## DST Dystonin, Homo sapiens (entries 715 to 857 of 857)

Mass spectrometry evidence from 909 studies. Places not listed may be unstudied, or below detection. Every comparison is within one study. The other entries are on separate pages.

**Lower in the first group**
Torin2 (24 h) vs DMSO [human HMC3 microglial cells]: 1.6x (n=3)
PHD2 and GSTP1 double knockout vs control [human HT29 colorectal cancer cells]: 1.6x (n=3)
iPSC 201B7 vs parental dermal fibroblasts [human induced pluripotent stem cells 201B7 vs human dermal fibroblasts HDF1388 in culture]: 4.1x (n=3)
lesional vs non-lesional skin of psoriasis patients [laser-microdissected inner epidermis (excluding stratum corneum) of human skin biopsies]: 2.1x (n=8)
lesional psoriasis skin vs healthy control skin [laser-microdissected inner epidermis (excluding stratum corneum) of human skin biopsies]: 1.8x (n=8)
day 7 of differentiation vs day 0 iPSCs [human Ff-I01 iPSCs differentiated into hepatocyte-like cells in 2D culture]: 1.7x (n=3)
ATP6V1E1 knockdown vs non-targeting control [lysosomes isolated by Lyso-IP from human K562 CRISPRi cells (total lysosomal extract)]: 1.8x (n=3)
aortic valve stenosis vs mitral valve regurgitation [left ventricular myocardial tissue of human adults]: 1.5x (n=17)
day 2 vs day 0 of adipogenic induction, no inhibitor [human mesenchymal stem cells during induced adipogenic differentiation]: 1.5x (n=3)
dexamethasone plus spironolactone 10 µM vs solvent control [human MM1.S multiple myeloma cells]: 1.5x (n=4)
IFN-γ (48 h) vs no IFN-γ, both with negative control siRNA [human NCI-H1944 lung adenocarcinoma cells]: 1.3x (n=3)
day 120 vs day 40 in hSYN1::dTomato+ neurons [hSYN1::dTomato-positive cells FACS-sorted from telencephalic organoids grown from human H9 dual reporter stem cells]: 1.8x (n=3)
STAU1 knockdown vs control [human RD embryonal rhabdomyosarcoma cells]: 1.8x (n=3)
CPSF6 knockdown vs non-silencing control, both at 32 °C [human U-2 OS osteosarcoma cells]: 1.6x (n=4)
32 °C vs 37 °C in non-silencing control cells [human U-2 OS osteosarcoma cells]: 1.8x (n=4)
32 °C vs 37 °C in CPSF6 knockdown cells [human U-2 OS osteosarcoma cells]: 2x (n=4)

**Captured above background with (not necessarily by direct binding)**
CAR-BirA BioID vs control construct [streptavidin pull-downs from human 16HBE bronchial epithelial cells]: quantified only in CAR-BirA (n=4)
3xFLAG-AMBRA1 pull-down vs 3xFLAG alone [anti-FLAG pull-downs from human BT-16 atypical teratoid rhabdoid tumor cells]: quantified only in BT16 AMBRA1 (n=5)
EIF4A2-BirA-FLAG BioID vs EGFP-BirA-FLAG BioID [human cells expressing BirA-FLAG fusion proteins, biotin-labelled proteins]: 3.2x (n=2)
biotin labeling vs no biotin, both after bafilomycin A1 pretreatment [streptavidin pull-downs from human cells expressing miniTurbo-OPTN-GFP]: 11x (n=4)
CD47 pull-down vs control vector [anti-HA pull-downs from human glioblastoma cells]: 2.1x (n=3)
GFP-Arx1 pull-down vs untagged control [anti-GFP pull-downs from human HCT116 cells]: 5.8x (n=3)
Kir2.1 wild-type BioID vs transmembrane control BioID [BirA*-FLAG bait BioID streptavidin pull-downs from human Flp-In T-REx 293 cells]: 17x (n=3)
AXL-BirA-HA pull-down vs BirA-HA alone, both not stimulated [BioID streptavidin pull-downs from human HEK293 cells]: quantified only in AXL bait (n=3)
AXL-BirA-HA pull-down vs BirA-HA alone, both stimulated with GAS6 [BioID streptavidin pull-downs from human HEK293 cells]: 18x (n=3)
EPHB6-BirA*-FLAG pull-down vs YFP-BirA*-FLAG control [streptavidin pull-downs from human Flp-In T-REx HEK293 cells expressing BirA* fusion proteins, treated with tetracycline and biotin]: 30x (n=3)
TurboID-SCAPER pull-down vs untagged cells, both with combretastatin A4 [streptavidin pull-downs of biotinylated proteins from human Flp-In T-REx HEK293 cells]: 2.5x (n=2)
LYN-miniTurbo pull-down vs GFP-miniTurbo, both DMSO [streptavidin pull-downs of miniTurbo proximity labelling in human Flp-In T-REx 293 cells]: 5.6x (n=3)
anti-CCT3 IP vs mock IgG IP, nuclear fraction [pull-downs from the nuclear fraction of DSP-crosslinked human HEK293-F cells]: quantified only in nucleus CCT3 (n=4)
anti-SSBP1 antibody vs control IgG [antibody-guided proximity-labeling pull-downs from human HEK293T cells]: 13x (n=3)
HDAC1-BirA* pull-down vs BirA*-NLS [streptavidin pull-downs from human HEK293T cells transiently expressing BirA* fusion proteins]: quantified only in HDAC1 bait (n=3)
BirA*-CoREST1 pull-down vs BirA*-NLS [streptavidin pull-downs from human HEK293T cells transiently expressing BirA* fusion proteins]: quantified only in CoREST1 bait (n=3)
H1.2 pull-down vs beads only [Strep-tag pull-downs from human HEK293T cell lysate with recombinant H1.2 bait vs Strep-tag pull-downs from human HEK293T cell lysate with no bait protein]: quantified only in H1.2 wild-type (n=3)
APEX2-SEC13 vs APEX2 alone, in parental cells [human 293T cells expressing APEX2 alone or APEX2-tagged ER exit site components]: quantified only in PAR SEC13 (n=4)
APEX2-SEC13 vs APEX2 alone, in TECPR2 mutant cells [human 293T cells expressing APEX2 alone or APEX2-tagged ER exit site components]: quantified only in MUT SEC13 (n=4)
miniTurbo-CSNK1G1 (30 min biotin) vs miniTurbo-V5 alone (60 min biotin) [streptavidin pull-downs from human HEK293T cells]: quantified only in CK1γ1 bait (n=3)
miniTurbo-CSNK1G2 (30 min biotin) vs miniTurbo-V5 alone (60 min biotin) [streptavidin pull-downs from human HEK293T cells]: quantified only in CK1γ2 bait (n=3)
miniTurbo-CSNK1G3 (30 min biotin) vs miniTurbo-V5 alone (60 min biotin) [streptavidin pull-downs from human HEK293T cells]: quantified only in CK1γ3 bait (n=3)
ARL6IP1 homodimer (V1-ARL6IP1/V2-ARL6IP1) pull-down vs Venus control [GFP-Trap pull-downs from human HEK293T cells transiently expressing split-Venus constructs]: quantified only in ARL6IP1 homodimer (n=3)
ARL6IP1-FAM134B heterodimer (V1-ARL6IP1/V2-FAM134B) pull-down vs Venus control [GFP-Trap pull-downs from human HEK293T cells transiently expressing split-Venus constructs]: quantified only in Heterodimer (n=3)
induced MC089-FLAG pull-down vs empty vector pull-down [anti-FLAG pull-downs from human HEK293T cells]: quantified only in MC089 induced (n=4)
EPHA2-BirA*-FLAG BioID vs YFP-BirA*-FLAG control [streptavidin pull-downs from human HEK293 T-REx cells expressing BirA*-FLAG fusions, induced with tetracycline and treated with biotin]: 29x (n=3)
PRICKLE2 miniTurboID vs miniTurboID alone [streptavidin pull-downs of biotinylated proteins from human HEK293 T-REx cells expressing miniTurboID-V5]: 3x (n=5)
PRICKLE3 miniTurboID vs miniTurboID alone [streptavidin pull-downs of biotinylated proteins from human HEK293 T-REx cells expressing miniTurboID-V5]: 5.1x (n=5)
BirA-alpha-catenin pull-down vs BirA empty vector [streptavidin pull-downs from human HLF hepatocellular carcinoma cells expressing doxycycline-induced BirA-tagged proteins]: 2.5x (n=3)
GFP-WDFY2 pull-down vs GFP alone [GFP-Trap pull-downs from human hTERT-RPE1 cells stably expressing GFP-WDFY2 vs GFP-Trap pull-downs from human hTERT-RPE1 cells stably expressing GFP]: quantified only in GFP-WDFY2 (n=3)
NDP52 IP vs control IP, both irradiated [human Group 3 medulloblastoma cells]: 3.4x (n=3)
TYK2-TurboID vs TurboID-GFP-NES, no IFN-α2 [streptavidin pull-downs of biotinylated proteins from human MRC-5/hTERT lung fibroblasts expressing TurboID fusions]: 5x (n=3)
TYK2-TurboID vs TurboID-GFP-NES, both with IFN-α2 for 20 min [streptavidin pull-downs of biotinylated proteins from human MRC-5/hTERT lung fibroblasts expressing TurboID fusions]: 3.2x (n=3)
TYK2-TurboID vs TurboID-GFP-NES, both with IFN-α2 for 120 min [streptavidin pull-downs of biotinylated proteins from human MRC-5/hTERT lung fibroblasts expressing TurboID fusions]: 5.8x (n=3)
MFN2 pull-down vs IgG control pull-down, in wild-type cells [anti-MFN2 immunoprecipitations from human MShef11 embryonic stem cells vs anti-IgG control immunoprecipitations from human MShef11 embryonic stem cells]: 2.4x (n=3)
V5-CT45 pull-down vs V5 alone [anti-V5 pull-downs from human OVCAR5 ovarian cancer cells]: quantified only in OVCAR5 V5-CT45 (n=3)
probe PP-2 vs parent compound without probe [biotin-neutravidin enrichments of photo-crosslinked, clicked proteins from human SJSA-1 osteosarcoma cells]: quantified only in probe (n=4)
TRF2 ChIP vs IgG ChIP [anti-telomere-factor ChIP pull-downs of crosslinked chromatin from human U2OS cells]: quantified only in TRF2 ChIP (n=4)
FLAG-MRG15 wild type pull-down vs empty vector, no UV [anti-FLAG pull-downs from human U2OS cells overexpressing N-terminally FLAG-tagged constructs]: 5.6x (n=2)
surface-biotinylated capture vs control capture, normoxia [streptavidin pull-downs from human U87MG glioma cells]: quantified only in Surface normoxia (n=3)
surface-biotinylated capture vs control capture, hypoxia [streptavidin pull-downs from human U87MG glioma cells]: 7.9x (n=3)
endocytosed biotinylated capture vs control capture, normoxia [streptavidin pull-downs from human U87MG glioma cells]: quantified only in Endocytosed normoxia (n=3)

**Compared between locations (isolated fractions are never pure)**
late vs early endosomes, infected without amphotericin B [Homo sapiens A549 cells]: 1.9x lower (n=3)
isolated cerebral vessels vs bulk cortical tissue [cortical brain tissue of healthy adult humans]: 3.7x lower (n=4)
nucleus vs cytoplasm in mock-infected cells [Homo sapiens cultured cells]: 3.3x higher (n=4)
fibroblasts vs iPSCs [Homo sapiens]: 2.1x higher (n=3)
foreskin fibroblasts vs H9 embryonic stem cells [Homo sapiens]: 2.3x higher (n=3)
foreskin fibroblasts vs HS980 embryonic stem cells [Homo sapiens]: 2.3x higher (n=3)
nuclear vs cytoplasmic fraction, mock-infected [Homo sapiens foreskin fibroblasts]: 2.9x higher (n=3)
immortalized HCMEC/D3 cells vs primary HBMVEC [Homo sapiens]: 1.9x higher (n=3)
hepatic stellate cells vs hepatocytes [Homo sapiens]: 7.2x higher (n=3)
HepG2 cells vs PH5CH hepatocytes [Homo sapiens]: 2.8x lower (n=3)
HLE cells vs PH5CH hepatocytes [Homo sapiens]: 1.6x higher (n=3)
HT-29 cells vs iPSCs [Homo sapiens]: 2x lower (n=3)
HUVECs vs iPSCs [Homo sapiens]: 1.9x higher (n=3)
neurites vs somata, wild-type ZNF804A [Homo sapiens iPSC-derived cortical neurons]: 1.9x higher (n=5)
liver sinusoidal endothelial cells vs hepatocytes [Homo sapiens]: 3.5x higher (n=3)
islets vs exocrine tissue, non-pregnant [Homo sapiens]: 1.9x higher (n=6)
RKO cells vs iPSCs [Homo sapiens]: 2.8x lower (n=3)
extracellular vesicles vs whole cell lysate [Homo sapiens trophectoderm stem cells]: 2.5x lower (n=6)

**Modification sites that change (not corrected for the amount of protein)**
S1382 phosphorylation (Q03001): okadaic acid vs untreated [human retinal pigment epithelial cells]: 1.3x lower (n=3)
S1382 phosphorylation (Q03001): DYRK1A(WT)-SFB overexpression vs parental [human RPE-1 retinal pigment epithelial cells]: 1.6x lower (n=4)
S1382 phosphorylation (Q03001): kinase-dead DYRK1A(K188R)-SFB vs wild-type DYRK1A-SFB overexpression [human RPE-1 retinal pigment epithelial cells]: 1.5x higher (n=4)
S1382 phosphorylation (Q03001): LB-100 (4 µM, 12 h) vs untreated [human SW-480 colorectal adenocarcinoma cells]: 1.6x higher (n=4)
S2116 phosphorylation (Q03001): 10% serum (10 min) vs untreated [human cardiac myocytes (HCM) in culture]: 2.2x lower (n=4)
S2116 phosphorylation (Q03001): okadaic acid vs untreated [human retinal pigment epithelial cells]: 1.7x higher (n=3)
S2151 phosphorylation (Q03001): okadaic acid vs untreated [human retinal pigment epithelial cells]: 1.7x higher (n=3)
S2215 phosphorylation (Q03001): 10% serum (10 min) vs untreated [human cardiac myocytes (HCM) in culture]: 11x lower (n=4)
S2215 phosphorylation (Q03001): monkeypox virus infection (12 h) vs mock [human foreskin fibroblast HFF-1 cells]: quantified only in mock 12 h (n=5)
S2215 phosphorylation (Q03001): monkeypox virus infection (24 h) vs mock [human foreskin fibroblast HFF-1 cells]: quantified only in mock 24 h (n=5)
S2215 phosphorylation (Q03001): calcium ionophore-derived EVs (30 min) vs PBS [human HMEC-1 microvascular endothelial cells]: 1.5x lower (n=3)
S2215 phosphorylation (Q03001): vvDD-IL2 vaccinia virus infection vs mock [human PANC-1 pancreatic carcinoma cells]: 1.5x lower (n=4)
S2215 phosphorylation (Q03001): DYRK1A(WT)-SFB overexpression vs parental [human RPE-1 retinal pigment epithelial cells]: 2.3x higher (n=4)
S2215 phosphorylation (Q03001): kinase-dead DYRK1A(K188R)-SFB vs wild-type DYRK1A-SFB overexpression [human RPE-1 retinal pigment epithelial cells]: 2.2x lower (n=4)
S2215 phosphorylation (Q03001): 10 µM L41 (72 h) vs untreated [human U251 glioblastoma cells]: 2.5x lower (n=4)
S2229 phosphorylation (Q03001): vvDD-IL2 vaccinia virus infection vs mock [human PANC-1 pancreatic carcinoma cells]: 1.5x higher (n=4)
S237 phosphorylation (Q03001): USP7 inhibitor (2 h) vs untreated [human retinal pigment epithelial cells]: 1.7x higher (n=3)
S237 phosphorylation (Q03001): USP7 inhibitor (4 h) vs untreated [human retinal pigment epithelial cells]: 2.5x higher (n=2)
S2491 phosphorylation (Q03001): vvDD-IL2 vaccinia virus infection vs mock [human PANC-1 pancreatic carcinoma cells]: 1.8x lower (n=4)
S2491 phosphorylation (Q03001): 10 µM L41 (72 h) vs untreated [human U251 glioblastoma cells]: 3.3x lower (n=4)
S2545 phosphorylation (Q03001): 1 day vs 0 min of differentiation [human pluripotent stem cells differentiating into cerebral organoids]: 1.8x higher (n=4)
S2545 phosphorylation (Q03001): 8 days vs 0 min of differentiation [human pluripotent stem cells differentiating into cerebral organoids]: 2x lower (n=4)
S2551 phosphorylation (Q03001): 10% serum (10 min) vs untreated [human cardiac myocytes (HCM) in culture]: 33x higher (n=4)
S2551 phosphorylation (Q03001): PIM3 overexpression vs control [human liver cancer cells]: 2.3x higher (n=3)
S2551 phosphorylation (Q03001): USP7 inhibitor (2 h) vs untreated [human retinal pigment epithelial cells]: 4.3x lower (n=3)
S2551 phosphorylation (Q03001): USP7 inhibitor (4 h) vs untreated [human retinal pigment epithelial cells]: 4.9x lower (n=2)
S2551 phosphorylation (Q03001): okadaic acid vs untreated [human retinal pigment epithelial cells]: 2.7x lower (n=3)
S2551 phosphorylation (Q03001): DYRK1B-SFB overexpression (doxycycline, 36 h) vs DYRK1B control line [human RPE1 epithelial cells]: 1.3x lower (n=2)
S2551 phosphorylation (Q03001): DYRK1A(WT)-SFB overexpression vs parental [human RPE-1 retinal pigment epithelial cells]: 1.6x higher (n=4)
S2551 phosphorylation (Q03001): kinase-dead DYRK1A(K188R)-SFB vs wild-type DYRK1A-SFB overexpression [human RPE-1 retinal pigment epithelial cells]: 1.5x lower (n=4)
S2553 phosphorylation (Q03001): 10% serum (10 min) vs untreated [human cardiac myocytes (HCM) in culture]: 1.7x lower (n=4)
S2553 phosphorylation (Q03001): vvDD-IL2 vaccinia virus infection vs mock [human PANC-1 pancreatic carcinoma cells]: 1.5x lower (n=4)
S2553 phosphorylation (Q03001): USP7 inhibitor (2 h) vs untreated [human retinal pigment epithelial cells]: 1.9x lower (n=3)
S2553 phosphorylation (Q03001): USP7 inhibitor (4 h) vs untreated [human retinal pigment epithelial cells]: 1.5x lower (n=2)
S2553 phosphorylation (Q03001): okadaic acid vs untreated [human retinal pigment epithelial cells]: 1.6x lower (n=3)
S2553 phosphorylation (Q03001): DYRK1A(WT)-SFB overexpression vs parental [human RPE-1 retinal pigment epithelial cells]: 2x higher (n=4)
S2553 phosphorylation (Q03001): kinase-dead DYRK1A(K188R)-SFB vs wild-type DYRK1A-SFB overexpression [human RPE-1 retinal pigment epithelial cells]: 1.6x lower (n=4)
S2553 phosphorylation (Q03001): 8 days vs 0 min of differentiation [human pluripotent stem cells differentiating into cerebral organoids]: 1.6x lower (n=4)
S2671 phosphorylation (Q03001): USP7 inhibitor (4 h) vs untreated [human retinal pigment epithelial cells]: 1.7x higher (n=2)
S2671 phosphorylation (Q03001): okadaic acid vs untreated [human retinal pigment epithelial cells]: 1.4x higher (n=3)
S2671 phosphorylation (Q03001): 10 µM ALGERNON (72 h) vs untreated [human U251 glioblastoma cells]: 2.8x higher (n=4)
S2919 phosphorylation (Q03001): 10% serum (10 min) vs untreated [human ML-1 cells]: 1.7x lower (n=4)
S2933 phosphorylation (Q03001): CT45 siRNA vs control siRNA, untreated [human 59M ovarian cancer cells]: 1.7x higher (n=4)
S3123 phosphorylation (Q03001): USP7 inhibitor (2 h) vs untreated [human retinal pigment epithelial cells]: 1.3x higher (n=3)
S3123 phosphorylation (Q03001): USP7 inhibitor (4 h) vs untreated [human retinal pigment epithelial cells]: 1.5x higher (n=2)
S3123 phosphorylation (Q03001): DYRK1A(WT)-SFB overexpression vs parental [human RPE-1 retinal pigment epithelial cells]: 1.5x higher (n=4)
S3330 phosphorylation (Q03001): 10% serum (10 min) vs untreated [human cardiac myocytes (HCM) in culture]: 3.9x higher (n=4)
S3968 phosphorylation (Q03001): hypoxia and glucose deprivation vs normoxia and glucose-replete [human 5637 bladder cancer cells]: 1.6x higher (n=3)
S3968 phosphorylation (Q03001): SARS-CoV-2 infection (24 h) vs mock [human A549-ACE2 cells]: 2.9x higher (n=3)
S3968 phosphorylation (Q03001): lapatinib (2 h) vs DMSO [human OE19 oesophageal adenocarcinoma cells]: 6.7x higher (n=3)
S3968 phosphorylation (Q03001): vvDD-IL2 vaccinia virus infection vs mock [human PANC-1 pancreatic carcinoma cells]: 1.5x lower (n=4)
S3968 phosphorylation (Q03001): 4 days vs 0 min of differentiation [human pluripotent stem cells differentiating into cerebral organoids]: 1.8x higher (n=4)
S3968 phosphorylation (Q03001): 8 days vs 0 min of differentiation [human pluripotent stem cells differentiating into cerebral organoids]: 2.6x higher (n=4)
S575 phosphorylation (Q03001): vvDD-IL2 vaccinia virus infection vs mock [human PANC-1 pancreatic carcinoma cells]: 1.4x higher (n=4)
S7316 phosphorylation (Q03001): 10% serum (10 min) vs untreated [human BT-474 cells]: 12x higher (n=4)
S7364 phosphorylation (Q03001): 10% serum (10 min) vs untreated [human BT-474 cells]: 2.5x lower (n=4)
S7422 phosphorylation (Q03001): 10% serum (10 min) vs untreated [human DLD-1 cells]: 33x lower (n=4)
S7510 phosphorylation (Q03001): okadaic acid vs untreated [human retinal pigment epithelial cells]: 1.3x lower (n=3)
S7510 phosphorylation (Q03001): 2 µM rosiglitazone vs solvent control [differentiated human SGBS adipocytes at day 12]: 4.1x lower (n=4)
S7510 phosphorylation (Q03001): differentiated adipocytes (solvent) vs preadipocytes [differentiated human SGBS adipocytes at day 12 vs human SGBS preadipocytes]: 4.6x higher (n=4)
S7513 phosphorylation (Q03001): additional 10% serum (10 min) vs untreated [human SU-DHL-4 cells]: 5x higher (n=4)
S7525 phosphorylation (Q03001): CT45 siRNA vs control siRNA, untreated [human 59M ovarian cancer cells]: 2.6x higher (n=4)
S7559 phosphorylation (Q03001): vvDD-IL2 vaccinia virus infection vs mock [human PANC-1 pancreatic carcinoma cells]: 1.3x lower (n=4)
S7559 phosphorylation (Q03001): USP7 inhibitor (2 h) vs untreated [human retinal pigment epithelial cells]: 1.3x lower (n=3)
S7559 phosphorylation (Q03001): okadaic acid vs untreated [human retinal pigment epithelial cells]: 1.5x lower (n=3)
T2211 and/or S2215 phosphorylation (Q03001): 2 µM rosiglitazone vs solvent control [differentiated human SGBS adipocytes at day 12]: 2.9x lower (n=4)
T7440 phosphorylation (Q03001): 10 µM ALGERNON (72 h) vs untreated [human U251 glioblastoma cells]: 2x higher (n=4)